# Aplp1, Amyloid beta precursor like protein 1 in Rattus norvegicus

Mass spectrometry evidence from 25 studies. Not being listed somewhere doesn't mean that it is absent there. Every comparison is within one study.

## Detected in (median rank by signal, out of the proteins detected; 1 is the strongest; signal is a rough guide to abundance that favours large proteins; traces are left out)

cerebrospinal fluid	no. 52 of 730 (2 studies, 42 to 63)
visual cortex	no. 900 of 1900 (1 study)
neurointermediate lobe of pituitary	no. 1900 of 7400 (2 studies, 1600 to 2300)
frontal cortex	no. 2100 of 4800 (1 study)
cerebellar white matter	no. 2200 of 4900 (1 study)
hippocampus	no. 2200 of 5200 (6 studies, 1900 to 3200)
brain	no. 2000 of 3900 (3 studies, 1700 to 2000)
medial amygdala	no. 2200 of 4500 (1 study)
neocortex	no. 1900 of 3300 (1 study)
medial prefrontal cortex	no. 2300 of 4500 (1 study)
nucleus accumbens	no. 2800 of 5900 (2 studies)
cortical neurons	no. 2500 of 4700 (1 study)
spinal cord	no. 3100 of 6700 (2 studies, 2600 to 3600)
trigeminal ganglion	no. 2900 of 4800 (1 study)
cultured neuronal cells	no. 3900 of 6300 (1 study)
INS-1E cells	no. 5600 of 10000 (1 study)

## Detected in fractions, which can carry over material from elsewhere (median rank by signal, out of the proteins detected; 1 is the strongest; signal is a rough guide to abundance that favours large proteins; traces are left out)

cultured neuronal cells, culture medium	no. 340 of 2900 (1 study)

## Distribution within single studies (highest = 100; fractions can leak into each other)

fractions of INS-1E cells: membranes 100, nucleus 76, whole 29

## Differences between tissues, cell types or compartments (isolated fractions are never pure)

membrane fraction vs total lysate, in Rattus norvegicus INS-1E cells: 2.6-fold higher (n=3)
nucleus vs total lysate, in Rattus norvegicus INS-1E cells: 2.5-fold higher (n=3)